SAUSA300_1112 – protein-serine/threonine phosphatase in Staphylococcus aureus

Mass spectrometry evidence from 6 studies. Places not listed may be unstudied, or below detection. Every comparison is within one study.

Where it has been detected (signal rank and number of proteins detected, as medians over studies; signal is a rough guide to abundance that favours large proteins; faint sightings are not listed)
cultured cells — #700 of 1500 (5 studies, 320 to 960)

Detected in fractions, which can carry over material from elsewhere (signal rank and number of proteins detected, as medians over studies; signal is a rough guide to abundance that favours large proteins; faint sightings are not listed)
cultured cells, culture medium — #410 of 1400 (1 study)

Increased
growth on bovine serum vs growth on BHI, in Staphylococcus aureus JE2 (MRSA) cultures grown on agar: 1.9-fold (n=5)